INO80E (INO80 complex subunit E), Homo sapiens

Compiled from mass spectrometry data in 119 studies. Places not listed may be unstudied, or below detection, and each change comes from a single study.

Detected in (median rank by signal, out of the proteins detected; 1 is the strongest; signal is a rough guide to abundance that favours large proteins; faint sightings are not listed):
HL-60 cells  rank 2100 of 4600 (2 studies, 1200 to 3000)
glioma stem cells  rank 3000 of 8500 (2 studies, 1600 to 4300)
CD4+ T cells  rank 2900 of 7700 (1 study)
KM12 cells  rank 3200 of 6700 (1 study)
SK-N-BE(2) cells  rank 3400 of 7600 (1 study)
HAP1 cells  rank 3600 of 8600 (3 studies, 2500 to 5300)
MIA PaCa-2 cells  rank 3600 of 8600 (1 study)
HMC3 cells  rank 3700 of 8100 (2 studies, 3300 to 4200)
PSN1 cells  rank 4200 of 8900 (1 study)
SW480 cells  rank 3800 of 7200 (2 studies, 3400 to 4200)
aortic smooth muscle cells  rank 3200 of 5300 (1 study)
iPSC-derived cardiomyocytes  rank 4200 of 8600 (2 studies, 3600 to 4900)
MCF-7 cells  rank 4100 of 7600 (4 studies, 2800 to 5300)
AMO-1 cells  rank 3500 of 5300 (1 study)
K562 cells  rank 4000 of 7100 (5 studies, 1300 to 5300)
mobilized peripheral blood CD34+ cells  rank 4400 of 8300 (1 study)
Jurkat cells  rank 4200 of 7500 (6 studies, 1900 to 4700)
LP-1 cells  rank 4400 of 8100 (1 study)
HCT116 cells  rank 4600 of 8700 (3 studies, 3900 to 7000)
A375 cells  rank 4400 of 8000 (3 studies, 2100 to 5100)
SK-MEL-28 cells  rank 5200 of 11000 (1 study)
A549 cells  rank 4500 of 8000 (2 studies, 4200 to 4700)
HEK293T cells  rank 4700 of 8500 (7 studies, 1900 to 5500)
MOLM-13 cells  rank 4200 of 6600 (2 studies, 1800 to 6500)
HT-1080 cells  rank 4800 of 8900 (1 study)
embryonic stem cells  rank 4700 of 8400 (2 studies, 3900 to 5600)
A2780 cells  rank 4500 of 7600 (2 studies, 4100 to 4800)
neurons  rank 3900 of 5800 (1 study)
leukemic stem/progenitor cells  rank 4600 of 7800 (1 study)
OV231 cells  rank 4400 of 7200 (1 study)
aortic endothelial cells  rank 4900 of 8600 (1 study)
OPM-2 cells  rank 4800 of 8100 (1 study)
iPSC-derived dopaminergic neurons  rank 5000 of 8800 (1 study)
HepG2 cells  rank 4500 of 7200 (4 studies, 3400 to 6200)
SK-MEL-147 cells  rank 4700 of 8000 (1 study)
SW1463 cells  rank 5000 of 8600 (1 study)
LPS141 cells  rank 4900 of 8200 (1 study)
HEK293 cells  rank 4800 of 7800 (10 studies, middle half 4500 to 5500)
T-ALL cells  rank 4600 of 7500 (1 study)
D283 Med cells  rank 5300 of 9600 (1 study)
SH-SY5Y cells  rank 4900 of 8200 (4 studies, 2500 to 6600)
induced pluripotent stem cells  rank 4900 of 7900 (4 studies, 3100 to 6500)
BE(2)-C cells  rank 4700 of 7400 (1 study)
HUVEC  rank 5100 of 8500 (1 study)
MEG-01 cells  rank 4800 of 7400 (1 study)
neural progenitor cells  rank 4500 of 6700 (2 studies, 3900 to 5200)
OVCAR-3 cells  rank 5200 of 8700 (2 studies, 3700 to 6600)
NCI-H2030 cells  rank 5000 of 7900 (1 study)
SNU-C5 cells (Homo sapiens with Escherichia coli)  rank 5400 of 9100 (1 study)
kidney endothelial cells  rank 5200 of 8500 (1 study)
SNU-C5 cells  rank 5000 of 8000 (1 study)
brain endothelial cells  rank 5300 of 8500 (1 study)
A431 cells  rank 5100 of 8000 (2 studies, 4900 to 5300)
SK-MEL-2 cells  rank 5200 of 8000 (1 study)
hESC-derived organoids  rank 4900 of 7200 (1 study)
1321N1 cells  rank 6100 of 11000 (1 study)
RKO cells  rank 5100 of 7300 (2 studies, 5000 to 5200)
RC-K8 cells  rank 5200 of 7800 (1 study)
OV81.2 cells  rank 5000 of 7200 (1 study)
NCI-H1975 cells  rank 5300 of 7900 (1 study)
trophectoderm-like cells  rank 5500 of 8600 (1 study)
lung endothelial cells  rank 5600 of 8500 (1 study)
PC-3 cells  rank 5700 of 9000 (1 study)
blood outgrowth endothelial cells  rank 5500 of 8300 (1 study)
prostate cancer cells  rank 6000 of 9600 (1 study)
Merkel cell carcinoma xenograft tumor (Homo sapiens with Mus musculus)  rank 6300 of 11000 (1 study)
U2OS cells  rank 5700 of 8700 (1 study)
BLM cells  rank 5400 of 7700 (1 study)
liver endothelial cells  rank 5700 of 8400 (1 study)
Huh7 cells  rank 5900 of 9000 (2 studies, 4900 to 7000)
endothelial colony forming cells  rank 5700 of 8300 (1 study)
embryoid bodies  rank 6200 of 9500 (1 study)
MDA-MB-468 cells  rank 6600 of 11000 (1 study)
cardiac endothelial cells  rank 5800 of 8400 (1 study)
NCI-H929 cells  rank 5900 of 8500 (1 study)
LNCaP cells  rank 6100 of 8800 (1 study)
ovarian tumor  rank 6200 of 8900 (1 study)
LS180 cells  rank 7200 of 11000 (1 study)

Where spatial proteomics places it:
nucleus  U2OS cells, NCI-H1568 cells, NCI-H1975 cells, NCI-H2009 cells, HEK293 cells
nucleus, including nucleolus  HCC827 cells, NCI-H322 cells
high-density nucleosol, including ribosome  MCF7 cells, U251 cells

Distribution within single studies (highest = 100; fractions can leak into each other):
fractions of neural stem cells: nucleus 100, whole 20, cytosol 17

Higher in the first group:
human HEK293T cells | MG132 vs DMSO in complete medium | 1.5× (n=4)
human HEK293T cells | MLN4924 vs DMSO in complete medium | 1.5× (n=4)
human HEK293T cells | MG132 vs DMSO in cysteine-free medium | 1.6× (n=4)
human HEK293T cells | MLN4924 vs DMSO in cysteine-free medium | 1.6× (n=4)
human HFFF-TERT fibroblasts | MG132 (from 2 h after infection) vs no MG132, in vaccinia virus infection at 12 h | 1.5× (n=3)
human IMR90 lung fibroblasts | 8 uM Bortezomib (4 h) vs untreated, senescent cells | 1.6× (n=4)
human induced pluripotent stem cells differentiated into keratinocytes in culture | passage 0 vs day 17 of differentiation | 1.7× (n=5)
human KOLF2.1J iPSCs differentiated into neurons in culture | day 14 of neuronal differentiation vs undifferentiated iPSCs | 1.5× (n=5)
human KOLF2.1J iPSCs differentiated into neurons in culture | day 21 of neuronal differentiation vs undifferentiated iPSCs | 1.8× (n=5)

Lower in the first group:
human 22Rv1 prostate cancer cells vs human RWPE-1 benign prostate epithelial cells | 22Rv1 prostate cancer cells vs benign RWPE-1 cells, both in MEM | 3.4× (n=3)
human A549 lung epithelial cells | A. baumannii outer membrane vesicles (100 μg/ml, 3 h) vs PBS | 1.4× (n=5)
patient-derived GNS166 glioma stem cells cultured as adherent neural stem cell cultures | 5 µM FRB44 vs untreated | 1.9× (n=4)
patient-derived GNS166 glioma stem cells cultured as adherent neural stem cell cultures | 5 µM FRB56 vs untreated | 2× (n=4)
human HCC827 lung adenocarcinoma cells | gefitinib-resistant HCC827/GR vs parental HCC827 | 1.8× (n=3)
human HEK293T cells | chronic heat stress 39 °C for 4 days vs 37 °C, Hsp90α knockout | 1.6× (n=3)
NP-40-soluble fraction of human IMR90 lung fibroblasts | replicative senescent vs proliferative, both ATP-supplemented | quantified only in Proliferative ATP (n=4)
proliferative early-passage human IMR90 lung fibroblasts | DMAG-17 (3 days) vs untreated | 2× (n=3)
proliferative early-passage human IMR90 lung fibroblasts | serum starvation (0.01% FBS, 1 day) vs complete medium | 2× (n=3)
human hiPSC-derived Ngn2-induced neurons vs human hiPSCs | Ngn2-induced neurons (18 days) vs hiPSCs | 2.9× (n=2)
human iPSC-derived cardiomyocytes | day 60 vs day 5 of maturation, cTnC D65A mutant | 2.1× (n=3)
human induced pluripotent stem cells differentiated into keratinocytes in culture | day 17 of differentiation vs day 0 | 2.3× (n=5)
human Ff-I01 iPSCs differentiated into hepatocyte-like cells in 2D culture | day 13 of differentiation vs day 0 iPSCs | 1.7× (n=3)
human Ff-I01 iPSCs differentiated into hepatocyte-like cells in 2D culture | day 21 of differentiation vs day 0 iPSCs | 2.1× (n=3)
human LM3 hepatocellular carcinoma cells | MALAT1 knockdown vs negative control | quantified only in control (n=3)
human LNCaP prostate cancer cells vs human RWPE-1 benign prostate epithelial cells | LNCaP prostate cancer cells vs benign RWPE-1 cells, both in MEM | quantified only in RWPE-1 MEM (n=3)
human LNCaP cells grown in charcoal-stripped serum medium | 10 nM R1881 vs ethanol vehicle | 1.5× (n=3)
human LUHMES cells differentiated towards neurons in culture | day 15 of differentiation vs day 0, wild type | quantified only in WT day 0 (n=3)
human MCF7 breast cancer cells | STARD7 shRNA knockdown vs control shRNA | 2× (n=3)
human PANC-1 pancreatic cancer cells | RMC-7977 (168 h) vs DMSO | 1.8× (n=3)
human ReNcell neural stem cells differentiated into neurons | day 3 vs day 0 of neuronal induction, 2D culture | 1.8× (n=2)
human ReNcell neural stem cells differentiated into neurons | day 8 vs day 0 of neuronal induction, 2D culture | 2× (n=2)
human ReNcell neural stem cells differentiated into neurons | day 18 vs day 0 of neuronal induction, 2D culture | 2.4× (n=2)
human ReNcell neural stem cells differentiated into neurons | day 3 vs day 0 of neuronal induction, 3D culture | 1.6× (n=2); this study has 2 more such comparisons
chromatin fraction of human U2OS cells | H2O2 (60 min) vs untreated | 1.9× (n=4)

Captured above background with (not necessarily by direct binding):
RIME pull-downs from human 42D enzalutamide-resistant prostate cancer cells | ARNTL pull-down vs IgG, enzalutamide-resistant 42D cells | quantified only in ARNTL 42D (n=4)
tandem affinity purifications from human HEK Flp-In cells | INTS13 C-terminal deletion pull-down vs GFP control, normal growth | quantified only in INTS13 normal (n=4)
tandem affinity purifications from human HEK Flp-In cells | INTS13 C-terminal deletion pull-down vs GFP control, heat stress | quantified only in INTS13 heat (n=4)
streptavidin pull-downs from human HEK-293 cells expressing AP-ubiquitin and BirA constructs | BirA-RAD18 vs BirA control, both UV-exposed with biotin | 2.3× (n=3)
native mononucleosome chromatin immunoprecipitates from human HEK293T cells | VPS72 antibody IP vs GFP antibody IP | quantified only in VPS72 IP (n=2)
RIME pull-downs from human LNCaP prostate cancer cells | ARNTL pull-down vs IgG, cells in FBS | quantified only in ARNTL FBS (n=4)
anti-IgG, anti-CXXC1 and anti-SETD1 immunoprecipitations from human multiple myeloma cells | CXXC1 pull-down vs IgG control | quantified only in CXXC1 IP (n=4)
neutravidin pull-downs of biotinylated proteins from human NB4 cells expressing BirA ligase | C/EBPα p30-BirA vs BirA alone | quantified only in p30-BirA (n=4)

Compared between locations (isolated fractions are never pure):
Homo sapiens CD4+ T cells | nucleus vs cytosol, resting cells | 4.4× higher (n=3)
Homo sapiens foreskin fibroblasts | nuclear vs cytoplasmic fraction, mock-infected | quantified only in Nucleus mock (n=3)
human neural stem cells | nucleus vs whole cell input | 5.1× higher (n=4)
human neural stem cells | nucleus vs cytosol | 6× higher (n=4)

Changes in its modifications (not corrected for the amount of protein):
S98 phosphorylation (Q8NBZ0): human DLD-1 cells | 10% serum (10 min) vs untreated | 1.9× lower (n=4)
T90 phosphorylation (Q8NBZ0): human BL-2 Burkitt lymphoma cells | 30 min anti-IgM stimulation vs unstimulated, both with DMSO solvent | 2× lower (n=2)
T90 phosphorylation (Q8NBZ0): human RPE-1 retinal pigment epithelial cells | DYRK1A(WT)-SFB overexpression vs parental | 1.8× lower (n=4)
T90 phosphorylation (Q8NBZ0): human RPE-1 retinal pigment epithelial cells | kinase-dead DYRK1A(K188R)-SFB vs wild-type DYRK1A-SFB overexpression | 2× higher (n=4)
T90 phosphorylation (Q8NBZ0): human pluripotent stem cells differentiating into cerebral organoids | 4 days vs 0 min of differentiation | 1.8× lower (n=4)
T90 phosphorylation (Q8NBZ0): human pluripotent stem cells differentiating into cerebral organoids | 8 days vs 0 min of differentiation | 2.1× lower (n=4)